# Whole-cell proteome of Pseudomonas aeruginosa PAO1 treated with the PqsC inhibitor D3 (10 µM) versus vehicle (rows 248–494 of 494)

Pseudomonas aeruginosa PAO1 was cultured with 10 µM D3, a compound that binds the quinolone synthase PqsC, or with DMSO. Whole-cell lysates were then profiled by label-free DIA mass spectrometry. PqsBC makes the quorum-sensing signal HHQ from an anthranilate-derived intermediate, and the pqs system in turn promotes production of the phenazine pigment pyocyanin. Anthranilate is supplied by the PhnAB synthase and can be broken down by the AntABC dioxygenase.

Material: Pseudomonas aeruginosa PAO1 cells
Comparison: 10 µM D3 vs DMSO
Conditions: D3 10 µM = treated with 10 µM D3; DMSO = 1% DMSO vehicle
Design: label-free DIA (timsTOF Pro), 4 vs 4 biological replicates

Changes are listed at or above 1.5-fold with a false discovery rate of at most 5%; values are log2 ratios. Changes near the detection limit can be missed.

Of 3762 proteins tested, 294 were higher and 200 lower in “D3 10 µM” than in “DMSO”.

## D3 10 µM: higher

| gene | protein id | name | log2 fold change | consistent replicates | q |
| --- | --- | --- | --- | --- | --- |
| PA5226 | Q9HTW4 | TIGR02449 family protein | +0.9 | 4/4 | 0.02 |
| PA1041 | Q9I4T3 | Probable outer membrane protein | +0.9 | 4/4 | 0.0008 |
| mexR | P52003 | Multidrug resistance operon repressor | +0.9 | 4/4 | 0.003 |
| PA1603 | Q9I3B8 | Probable transcriptional regulator | +0.9 | 4/4 | 0.01 |
| PA2316 | Q9I1F9 | Probable transcriptional regulator | +0.9 | 4/4 | 0.04 |
| PA2582 | Q9I0Q4 | ProQ/FinO domain-containing protein | +0.9 | 4/4 | 0.008 |
| PA3089 | Q9HZB9 | DUF1853 family protein | +0.9 | 4/4 | 0.01 |
| PA5395 | Q9HTG9 | Nuclear transport factor 2 family protein | +0.9 | 4/4 | 0.0004 |
| ohrR | Q9HZZ4 | OhrR | +0.9 | 4/4 | 0.001 |
| PA4736 | Q9HV63 | DUF2845 domain-containing protein | +0.9 | 4/4 | 0.01 |
| PA2701 | Q9I0E1 | Probable major facilitator superfamily (MFS) transporter | +0.9 | 4/4 | 0.03 |
| PA2713 | Q9I0C9 | HTH hxlR-type domain-containing protein | +0.9 | 4/4 | 0.001 |
| PA5359 | Q9HTJ9 | Lipoprotein | +0.9 | 4/4 | 0.005 |
| PA5504 | Q9HT69 | D-methionine ABC transporter membrane protein | +0.9 | 2/2 | 0.02 |
| PA2005 | Q9I2A4 | Probable transcriptional regulator | +0.9 | 4/4 | 0.02 |
| cheR2 | Q9I6V7 | Chemotaxis protein methyltransferase 2 | +0.9 | 4/4 | 0.004 |
| rpmC | Q9HWE3 | Large ribosomal subunit protein uL29 | +0.9 | 4/4 | 0.01 |
| rpmG | Q9HTN9 | Large ribosomal subunit protein bL33 | +0.9 | 4/4 | 0.04 |
| PA0534 | Q9I602 | FAD dependent oxidoreductase domain-containing protein | +0.9 | 4/4 | 0.0007 |
| PA3419 | Q9HYI6 | UPF0162 protein PA3419 | +0.9 | 4/4 | 0.004 |
| PA3354 | Q9HYP2 | DUF2064 domain-containing protein | +0.8 | 4/4 | 0.004 |
| PA5314 | Q9HTP0 | (S)-ureidoglycine aminohydrolase cupin domain-containing protein | +0.8 | 4/4 | 0.02 |
| PA5306 | Q9HTP8 | Lipoprotein | +0.8 | 4/4 | 0.02 |
| PA5026 | Q9HUE3 | DUF4442 domain-containing protein | +0.8 | 4/4 | 0.01 |
| PA2331 | Q9I1E7 | Carboxymuconolactone decarboxylase-like domain-containing protein | +0.8 | 4/4 | 0.005 |
| rpsO | Q9HV58 | Small ribosomal subunit protein uS15 | +0.8 | 4/4 | 0.05 |
| PA1343 | Q9I401 | Sn-glycerol-3-phosphate transporter | +0.8 | 4/4 | 0.002 |
| rpsT | Q9HVM1 | Small ribosomal subunit protein bS20 | +0.8 | 4/4 | 0.007 |
| PA0116 | Q9I716 | HTH hxlR-type domain-containing protein | +0.8 | 4/4 | 0.01 |
| PA3496 | Q9HYB3 | Leucyl-tRNA synthetase | +0.8 | 4/4 | 0.02 |
| PA1295 | Q9I449 | YcgL domain-containing protein PA1295 | +0.8 | 3/3 | 0.05 |
| PA3844 | Q9HXG2 | GST N-terminal domain-containing protein | +0.8 | 4/4 | 0.03 |
| PA4179 | Q9HWK2 | Probable porin | +0.8 | 4/4 | 0.02 |
| PA1200 | Q9I4D8 | O-methyltransferase | +0.8 | 4/4 | 0.01 |
| PA2504 | Q9I0X8 | DUF2185 domain-containing protein | +0.8 | 4/4 | 0.0006 |
| pilG | P46384 | Protein PilG | +0.8 | 4/4 | 0.01 |
| PA1957 | Q9I2E7 | NadR/Ttd14 AAA domain-containing protein | +0.8 | 4/4 | 0.006 |
| tsi1 | Q9I2Q0 | Immune protein Tsi1 | +0.8 | 4/4 | 0.005 |
| PA2166 | Q9I1U9 | DUF3509 domain-containing protein | +0.8 | 4/4 | 0.001 |
| bcp | Q9I4W5 | Thioredoxin peroxidase | +0.8 | 4/4 | 0.0008 |
| PA1622 | Q9I3A0 | Probable hydrolase | +0.8 | 4/4 | 0.0009 |
| PA4840 | Q9HUX0 | SUI1 domain-containing protein | +0.8 | 4/4 | 0.02 |
| PA4437 | Q9HVX8 | Tetratricopeptide repeat protein | +0.8 | 3/3 | 0.03 |
| PA2152 | Q9I1W3 | maltose alpha-D-glucosyltransferase | +0.8 | 4/4 | 0.007 |
| PA3699 | Q9HXU1 | Probable transcriptional regulator | +0.8 | 4/4 | 0.002 |
| PA2298 | Q9I1H7 | Probable oxidoreductase | +0.8 | 4/4 | 0.02 |
| tusC | Q9I0N2 | Protein TusC homolog | +0.8 | 4/4 | 0.008 |
| PA2002 | Q9I2A7 | Short-chain fatty acid transporter | +0.8 | 4/4 | 0.02 |
| PA3731 | Q9HXR1 | PspA/IM30 family protein | +0.8 | 4/4 | 0.03 |
| PA4880 | Q9HUT3 | Bacterioferritin | +0.8 | 4/4 | 0.01 |
| PA2046 | Q9I269 | Uncharacterized protein | +0.8 | 4/4 | 0.005 |
| PA1285 | Q9I459 | Probable transcriptional regulator | +0.8 | 4/4 | 0.005 |
| PA1653 | Q9I372 | Probable transcriptional regulator | +0.8 | 4/4 | 0.02 |
| PA3077 | Q9HZD1 | Probable two-component response regulator | +0.8 | 4/4 | 0.007 |
| PA2817 | Q9I026 | Dehydrogenase | +0.8 | 4/4 | 0.01 |
| PA5494 | Q9HT79 | DUF2782 domain-containing protein | +0.8 | 4/4 | 0.003 |
| PA0720 | Q9I5K8 | Helix destabilizing protein of bacteriophage Pf1 | +0.8 | 4/4 | 0.02 |
| amrZ | G3XCY4 | Transcription factor AmrZ | +0.8 | 3/3 | 0.02 |
| PA0436 | Q9I681 | Probable transcriptional regulator | +0.8 | 4/4 | 0.005 |
| PA0562 | Q9I5X4 | Probable hydrolase | +0.8 | 4/4 | 0.007 |
| rplK | Q9HWC5 | Large ribosomal subunit protein uL11 | +0.8 | 4/4 | 0.02 |
| PA4440 | Q9HVX5 | Thioesterase domain-containing protein | +0.8 | 4/4 | 0.008 |
| PA0853 | Q9I588 | Probable oxidoreductase | +0.8 | 4/4 | 0.01 |
| PA0484 | Q9I634 | Glycine cleavage system transcriptional repressor | +0.8 | 4/4 | 0.001 |
| PA4699 | Q9HV97 | Uncharacterized protein | +0.8 | 4/4 | 0.007 |
| PA3776 | Q9HXL9 | Probable transcriptional regulator | +0.8 | 4/4 | 0.03 |
| PA0309 | Q9I6I2 | DUF2059 domain-containing protein | +0.8 | 4/4 | 0.01 |
| rpsP | Q9HXP9 | Small ribosomal subunit protein bS16 | +0.7 | 4/4 | 0.002 |
| PA1738 | Q9I2Z9 | Probable transcriptional regulator | +0.7 | 4/4 | 0.02 |
| tusA | Q9I3F3 | Sulfur carrier protein TusA | +0.7 | 4/4 | 0.008 |
| PA0389 | Q9I6A6 | Methionine biosynthesis protein MetW | +0.7 | 4/4 | 0.04 |
| PA1404 | Q9I3U0 | Uncharacterized protein | +0.7 | 4/4 | 0.03 |
| PA2163 | Q9I1V2 | 4-alpha-glucanotransferase | +0.7 | 4/4 | 0.01 |
| cycB | Q9HTQ4 | Cytochrome c5 | +0.7 | 4/4 | 0.01 |
| PA2142 | Q9I1X3 | Probable short-chain dehydrogenase | +0.7 | 4/4 | 0.02 |
| PA2844 | Q9HZZ9 | Winged helix-turn-helix domain-containing protein | +0.7 | 4/4 | 0.05 |
| PA3034 | Q9HZH4 | Probable transcriptional regulator | +0.7 | 4/4 | 0.002 |
| PA5101 | Q9HU82 | Phosphate ABC transporter substrate-binding protein | +0.7 | 4/4 | 0.02 |
| PA2329 | Q9I1E9 | Probable ATP-binding component of ABC transporter | +0.7 | 4/4 | 0.004 |
| hflC | Q9HUM3 | Protein HflC | +0.7 | 4/4 | 0.009 |
| PA0256 | Q9I6N3 | DUF4347 domain-containing protein | +0.7 | 4/4 | 0.03 |
| PA3956 | Q9HX60 | VOC domain-containing protein | +0.7 | 4/4 | 0.003 |
| PA3847 | Q9HXF9 | SRPBCC family protein | +0.7 | 4/4 | 0.03 |
| ccpA | P14532 | Cytochrome c551 peroxidase | +0.7 | 4/4 | 0.05 |
| PA1339 | Q9I405 | Amino acid ABC transporter ATP binding protein | +0.7 | 4/4 | 0.03 |
| PA2117 | Q9I1Z8 | ATPase | +0.7 | 4/4 | 0.007 |
| PA2184 | Q9I1T1 | Uncharacterized protein | +0.7 | 4/4 | 0.007 |
| lolD | Q9HZL7 | Lipoprotein-releasing system ATP-binding protein LolD | +0.7 | 4/4 | 0.005 |
| dtd | Q9HUA4 | D-aminoacyl-tRNA deacylase | +0.7 | 4/4 | 0.006 |
| PA3720 | Q9HXS1 | Uncharacterized protein | +0.7 | 4/4 | 0.01 |
| cpg2 | Q9I056 | Carboxypeptidase G2 | +0.7 | 4/4 | 0.005 |
| opdO | Q9I202 | Pyroglutatmate porin OpdO | +0.7 | 4/4 | 0.006 |
| hutF | Q9HU77 | Formimidoylglutamate deiminase | +0.7 | 4/4 | 0.004 |
| fliP | Q51468 | Flagellar biosynthetic protein FliP | +0.7 | 4/4 | 0.01 |
| PA1349 | Q9I3Z5 | YCII-related domain-containing protein | +0.7 | 4/4 | 0.004 |
| PA1890 | Q9I2K7 | Probable glutathione S-transferase | +0.7 | 4/4 | 0.005 |
| PA2201 | Q9I1R6 | PoNi C-terminal domain-containing protein | +0.7 | 4/4 | 0.01 |
| rplX | Q9HWE6 | Large ribosomal subunit protein uL24 | +0.7 | 4/4 | 0.01 |
| PA4580 | Q9HVK4 | NADAR domain-containing protein | +0.7 | 4/4 | 0.02 |
| PA1645 | Q9I380 | DUF5086 domain-containing protein | +0.7 | 4/4 | 0.007 |
| PA5527 | Q9HT46 | Knr4/Smi1-like domain-containing protein | +0.7 | 4/4 | 0.008 |
| rplB | Q9HWD8 | Large ribosomal subunit protein uL2 | +0.7 | 4/4 | 0.002 |
| PA0860 | Q9I581 | Probable ATP-binding/permease fusion ABC transporter | +0.7 | 4/4 | 0.03 |
| rpsG | Q9HWD1 | Small ribosomal subunit protein uS7 | +0.7 | 4/4 | 0.005 |
| desT | Q9HUS3 | DesT | +0.7 | 4/4 | 0.02 |
| rplS | Q9HXQ2 | Large ribosomal subunit protein bL19 | +0.7 | 4/4 | 0.007 |
| PA2180 | Q9I1T5 | Iron-containing redox enzyme family protein | +0.7 | 4/4 | 0.004 |
| PA4369 | Q9HW33 | LemA family protein | +0.7 | 4/4 | 0.01 |
| PA0726 | Q9I5K2 | Zona occludens toxin N-terminal domain-containing protein | +0.7 | 4/4 | 0.02 |
| PA3067 | Q9HZE1 | Probable transcriptional regulator | +0.7 | 4/4 | 0.007 |
| nirJ | G3XD10 | Heme d1 biosynthesis protein NirJ | +0.7 | 4/4 | 0.03 |
| PA1358 | Q9I3Y6 | PhnB-like domain-containing protein | +0.7 | 4/4 | 0.001 |
| liuE | Q9I2A0 | 3-hydroxy-3-isohexenylglutaryl-CoA/hydroxy-methylglutaryl-CoA lyase | +0.7 | 4/4 | 0.002 |
| PA4017 | Q9HX10 | Oxidoreductase | +0.7 | 4/4 | 0.001 |
| PA3691 | Q9HXU9 | DUF4398 domain-containing protein | +0.7 | 4/4 | 0.004 |
| phaF | Q9HUC3 | Polyhydroxyalkanoate synthesis protein PhaF | +0.7 | 4/4 | 0.05 |
| PA4608 | Q9HVI1 | Cyclic diguanosine monophosphate-binding protein PA4608 | +0.7 | 4/4 | 0.006 |
| cysQ | Q9HU14 | 3'(2'),5'-bisphosphate nucleotidase CysQ | +0.7 | 4/4 | 0.004 |
| PA0367 | Q9I6C7 | Probable transcriptional regulator | +0.7 | 4/4 | 0.02 |
| PA4335 | Q9HW66 | Ribbon-helix-helix domain-containing protein | +0.7 | 4/4 | 0.01 |
| PA3332 | Q9HYR3 | Uncharacterized PhzA/B-like protein PA3332 | +0.7 | 4/4 | 0.001 |
| PA0838 | Q9I5A2 | Glutathione peroxidase | +0.6 | 4/4 | 0.009 |
| PA0808 | Q9I5D0 | Activator of Hsp90 ATPase homologue 1-like C-terminal domain-containing protein | +0.6 | 4/4 | 0.009 |
| PA3529 | Q9HY81 | Alkyl hydroperoxide reductase C | +0.6 | 4/4 | 0.01 |
| PA3944 | Q9HX72 | Acetyltransferase PA3944 | +0.6 | 4/4 | 0.007 |
| PA2364 | Q9I1B5 | Type VI secretion protein | +0.6 | 4/4 | 0.005 |
| PA1065 | Q9I4Q9 | DUF488 domain-containing protein | +0.6 | 4/4 | 0.005 |
| PA4624 | Q9HVG7 | POTRA domain-containing protein | +0.6 | 4/4 | 0.005 |
| PA0033 | Q9I797 | HPt domain-containing protein | +0.6 | 2/2 | 0.03 |
| PA3205 | Q9HZ35 | LTXXQ domain protein | +0.6 | 4/4 | 0.009 |
| PA4032 | Q9HWZ5 | Probable two-component response regulator | +0.6 | 4/4 | 0.01 |
| PA4508 | Q9HVR3 | Probable transcriptional regulator | +0.6 | 4/4 | 0.03 |
| PA1234 | Q9I4A4 | Thioredoxin family protein | +0.6 | 4/4 | 0.04 |
| PA4573 | Q9HVL1 | Cation transporter | +0.6 | 4/4 | 0.008 |
| PA5229 | Q9HTW1 | EVE domain-containing protein | +0.6 | 4/4 | 0.0008 |
| fliA | P29248 | RNA polymerase sigma factor FliA | +0.6 | 4/4 | 0.002 |
| PA2901 | Q9HZU6 | DUF4398 domain-containing protein | +0.6 | 4/4 | 0.03 |
| PA3249 | Q9HYZ1 | Probable transcriptional regulator | +0.6 | 4/4 | 0.003 |
| rplI | Q9HUN2 | Large ribosomal subunit protein bL9 | +0.6 | 4/4 | 0.03 |
| PA2842 | Q9I001 | PABS domain-containing protein | +0.6 | 4/4 | 0.02 |
| katE | Q9I1W8 | Catalase HPII | +0.6 | 4/4 | 0.005 |
| aroQ | Q9HU05 | Monofunctional chorismate mutase | +0.6 | 4/4 | 0.01 |
| oprC | G3XD89 | Copper transport outer membrane porin OprC | +0.6 | 4/4 | 0.01 |
| ampD | G3XCW9 | Beta-lactamase expression regulator AmpD | +0.6 | 4/4 | 0.004 |
| PA4786 | Q9HV22 | Probable short-chain dehydrogenase | +0.6 | 4/4 | 0.02 |
| PA2120 | Q9I1Z5 | SnoaL-like domain-containing protein | +0.6 | 4/4 | 0.02 |
| PA2679 | Q9I0F9 | Methyltransferase type 11 domain-containing protein | +0.6 | 4/4 | 0.001 |
| PA0864 | Q9I577 | Probable transcriptional regulator | +0.6 | 4/4 | 0.01 |
| PA1831 | Q9I2R4 | Histidine phosphatase family protein | +0.6 | 4/4 | 0.004 |
| PA2841 | Q9I002 | Probable enoyl-CoA hydratase/isomerase | +0.6 | 4/4 | 0.005 |
| PA0959 | Q9I500 | HIT domain-containing protein | +0.6 | 4/4 | 0.001 |
| pilH | P43501 | Protein PilH | +0.6 | 4/4 | 0.001 |
| PA0827 | Q9I5B2 | Secreted protein | +0.6 | 4/4 | 0.04 |
| thrB | P29364 | Homoserine kinase | +0.6 | 4/4 | 0.003 |
| PA2301 | Q9I1H4 | YbaK/aminoacyl-tRNA synthetase-associated domain-containing protein | +0.6 | 4/4 | 0.002 |
| dsbD2 | Q9I104 | Thiol:disulfide interchange protein DsbD 2 | +0.6 | 4/4 | 0.02 |
| PA4129 | Q9HWQ2 | DUF934 domain-containing protein | +0.6 | 4/4 | 0.002 |
| PA5505 | Q9HT68 | Probable TonB-dependent receptor | +0.6 | 4/4 | 0.02 |
| PA4975 | Q9HUJ0 | NAD(P)H quinone oxidoreductase | +0.6 | 4/4 | 0.005 |
| rplV | Q9HWE0 | Large ribosomal subunit protein uL22 | +0.6 | 4/4 | 0.003 |
| PA2756 | Q9I087 | 3-isopropylmalate dehydratase large subunit | +0.6 | 4/4 | 0.02 |
| napC | Q9I4G5 | Cytochrome c-type protein | +0.6 | 4/4 | 0.05 |
| PA0544 | Q9I5Z2 | Calcineurin-like phosphoesterase domain-containing protein | +0.6 | 4/4 | 0.02 |
| ambC | Q9I1H1 | AmbC | +0.6 | 4/4 | 0.007 |
| rplR | Q9HWF1 | Large ribosomal subunit protein uL18 | +0.6 | 4/4 | 0.02 |
| cifR | Q9HZR6 | CifR | +0.6 | 4/4 | 0.05 |
| tssA1 | Q9I750 | Type VI secretion system component TssA1 | +0.6 | 4/4 | 0.05 |
| arnC | Q9HY64 | Undecaprenyl-phosphate 4-deoxy-4-formamido-L-arabinose transferase | +0.6 | 4/4 | 0.01 |
| PA3462 | Q9HYE4 | histidine kinase | +0.6 | 4/4 | 0.03 |
| PA1139 | Q9I4J6 | SCP domain-containing protein | +0.6 | 4/4 | 0.02 |
| PA0394 | P24562 | Pyridoxal phosphate homeostasis protein | +0.6 | 4/4 | 0.005 |
| kptA | Q9I778 | Probable RNA 2'-phosphotransferase | +0.6 | 4/4 | 0.02 |
| PA2911 | Q9HZT6 | Probable TonB-dependent receptor | +0.6 | 4/4 | 0.03 |

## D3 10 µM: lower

| symbol | protein id | name | log2 fold change | consistent replicates | q |
| --- | --- | --- | --- | --- | --- |
| bauA | Q9I700 | Beta-alanine--pyruvate aminotransferase | -0.7 | 4/4 | 0.002 |
| PA3826 | Q9HXH6 | RDD domain-containing protein | -0.7 | 4/4 | 0.04 |
| xcpP | Q51575 | Type II secretion system protein N | -0.7 | 4/4 | 0.04 |
| pilB | P22608 | Type IV pilus assembly ATPase PilB | -0.7 | 4/4 | 0.001 |
| PA0495 | Q9I623 | Carboxyltransferase domain-containing protein | -0.7 | 4/4 | 0.002 |
| PA3796 | Q9HXK1 | DUF937 domain-containing protein | -0.7 | 3/3 | 0.03 |
| lysP | Q9HVG3 | Lysine-specific permease | -0.7 | 4/4 | 0.001 |
| nrdB | Q9I4I2 | Ribonucleoside-diphosphate reductase subunit beta | -0.7 | 4/4 | 0.002 |
| htpX | Q9I013 | Protease HtpX | -0.7 | 4/4 | 0.007 |
| PA5251 | Q9HTU3 | Small-conductance mechanosensitive channel | -0.7 | 4/4 | 0.009 |
| PA1517 | Q9I3J6 | NodB homology domain-containing protein | -0.7 | 4/4 | 0.003 |
| rpsH | Q9HWE9 | Small ribosomal subunit protein uS8 | -0.7 | 4/4 | 0.003 |
| katB | Q59635 | Catalase | -0.7 | 4/4 | 0.004 |
| PA1766 | Q9I2X3 | ATP-grasp domain-containing protein | -0.7 | 4/4 | 0.002 |
| PA2957 | Q9HZP1 | Probable transcriptional regulator | -0.7 | 4/4 | 0.02 |
| bamD | P33641 | Outer membrane protein assembly factor BamD | -0.7 | 4/4 | 0.0006 |
| PA1140 | Q9I4J5 | Cupin 2 conserved barrel domain-containing protein | -0.7 | 4/4 | 0.02 |
| ccoN2 | Q9I3G0 | cytochrome-c oxidase | -0.7 | 4/4 | 0.01 |
| PA2867 | Q9HZX9 | Probable chemotaxis transducer | -0.7 | 4/4 | 0.001 |
| codB | Q9I679 | Cytosine permease | -0.7 | 4/4 | 0.004 |
| PA0540 | Q9I5Z6 | MAPEG family protein | -0.7 | 4/4 | 0.009 |
| mqo1 | Q9HYF4 | Probable malate:quinone oxidoreductase 1 | -0.7 | 4/4 | 0.001 |
| phzS | Q9HWG9 | 5-methylphenazine-1-carboxylate 1-monooxygenase | -0.7 | 4/4 | 0.001 |
| nhaB | Q9I2S5 | Na(+)/H(+) antiporter NhaB | -0.7 | 4/4 | 0.007 |
| rpoS | P45684 | RNA polymerase sigma factor RpoS | -0.7 | 4/4 | 0.01 |
| PA3483 | Q9HYC6 | DUF4349 domain-containing protein | -0.7 | 4/4 | 0.001 |
| PA5088 | Q9HU95 | Sel1 repeat family protein | -0.6 | 4/4 | 0.009 |
| fleQ | G3XCV0 | Transcriptional regulator FleQ | -0.6 | 4/4 | 0.002 |
| PA3236 | Q9HZ04 | Probable glycine betaine-binding protein | -0.6 | 4/4 | 0.008 |
| PA3710 | Q9HXT1 | Probable GMC-type oxidoreductase | -0.6 | 4/4 | 0.004 |
| putP | Q9I5F5 | Sodium/proline symporter | -0.6 | 4/4 | 0.002 |
| tse3 | Q9HYC5 | Peptidoglycan muramidase Tse3 | -0.6 | 4/4 | 0.008 |
| PA2252 | Q9I1L7 | Probable AGCS sodium/alanine/glycine symporter | -0.6 | 4/4 | 0.002 |
| PA1667 | Q9I358 | Type VI secretion system baseplate subunit TssK | -0.6 | 4/4 | 0.002 |
| PA1126 | Q9I4K9 | DUF4234 domain-containing protein | -0.6 | 4/4 | 0.004 |
| PA4394 | Q9HW12 | Small-conductance mechanosensitive channel | -0.6 | 4/4 | 0.003 |
| PA2666 | Q9I0H2 | 6-carboxy-5,6,7,8-tetrahydropterin synthase | -0.6 | 4/4 | 0.04 |
| PA5438 | Q9HTC8 | Probable transcriptional regulator | -0.6 | 4/4 | 0.003 |
| ccoN1 | Q9I3G3 | cytochrome-c oxidase | -0.6 | 4/4 | 0.004 |
| PA1216 | Q9I4C2 | Methyltransferase domain-containing protein | -0.6 | 4/4 | 0.002 |
| PA5136 | Q9HU48 | Exo-alpha-sialidase | -0.6 | 4/4 | 0.004 |
| PA3342 | Q9HYQ3 | DUF2804 domain-containing protein | -0.6 | 4/4 | 0.05 |
| PA1196 | Q9I4E2 | Probable transcriptional regulator | -0.6 | 4/4 | 0.01 |
| aguA | Q9I6J9 | Agmatine deiminase | -0.6 | 4/4 | 0.003 |
| pvdR | Q9I191 | Pyoverdine export membrane fusion protein PvdR | -0.6 | 4/4 | 0.05 |
| PA4583 | Q9HVK1 | 3'-phosphate/5'-hydroxy nucleic acid ligase | -0.6 | 4/4 | 0.002 |
| PA2698 | Q9I0E4 | Probable hydrolase | -0.6 | 4/4 | 0.009 |
| phzB1 | O69753 | Phenazine biosynthesis protein PhzB1 | -0.6 | 4/4 | 0.01 |
| flgE | Q9I4P9 | Flagellar hook protein FlgE | -0.6 | 4/4 | 0.005 |
| dctQ | Q9HU17 | C4-dicarboxylate TRAP transporter small permease protein DctQ | -0.6 | 4/4 | 0.007 |
| PA4685 | Q9HVB0 | Chromosome partitioning protein | -0.6 | 4/4 | 0.004 |
| putA | Q9I5F6 | Bifunctional protein PutA | -0.6 | 4/4 | 0.0009 |
| fadA | Q9HZJ3 | 3-ketoacyl-CoA thiolase | -0.6 | 4/4 | 0.02 |
| PA2266 | Q9I1K7 | Probable cytochrome c | -0.6 | 4/4 | 0.02 |
| zipA | Q9I3I5 | Cell division protein ZipA | -0.6 | 4/4 | 0.007 |
| PA0126 | Q9I706 | Lipoprotein | -0.6 | 4/4 | 0.003 |
| phzB2 | Q9S508 | Phenazine biosynthesis protein PhzB2 | -0.6 | 4/4 | 0.007 |
| PA2776 | Q9I067 | FAD dependent oxidoreductase domain-containing protein | -0.6 | 4/4 | 0.002 |
| PA1217 | Q9I4C1 | Probable 2-isopropylmalate synthase | -0.6 | 4/4 | 0.008 |
| potD | Q9HY16 | Putrescine/cadaverine-binding protein | -0.6 | 4/4 | 0.006 |
| PA2811 | Q9I032 | Transport permease protein | -0.6 | 4/4 | 0.02 |
| rlmE | P95454 | Ribosomal RNA large subunit methyltransferase E | -0.6 | 4/4 | 0.05 |
| ubiG | Q9HZ63 | Ubiquinone biosynthesis O-methyltransferase | -0.6 | 4/4 | 0.003 |
| yidC | Q9HT06 | Membrane protein insertase YidC | -0.6 | 4/4 | 0.001 |
| fruI | Q9HY55 | phosphoenolpyruvate--protein phosphotransferase | -0.6 | 4/4 | 0.0009 |
| PA4915 | Q9HUP8 | Probable chemotaxis transducer | -0.6 | 4/4 | 0.008 |
| pilJ | P42257 | Protein PilJ | -0.6 | 4/4 | 0.002 |
| rodA | G3XD88 | Peptidoglycan glycosyltransferase MrdB | -0.6 | 4/4 | 0.04 |
| PA2469 | Q9I113 | Probable transcriptional regulator | -0.6 | 4/4 | 0.01 |
| xcpY | P25060 | Type II secretion system protein L | -0.6 | 4/4 | 0.002 |
| hmgA | Q9X4G0 | Homogentisate 1,2-dioxygenase | -0.6 | 4/4 | 0.003 |
| PA4619 | Q9HVH2 | Probable c-type cytochrome | -0.6 | 4/4 | 0.005 |
| pyrF | Q59654 | Orotidine 5'-phosphate decarboxylase | -0.6 | 4/4 | 0.03 |
| PA1138 | Q9I4J7 | Probable transcriptional regulator | -0.6 | 4/4 | 0.05 |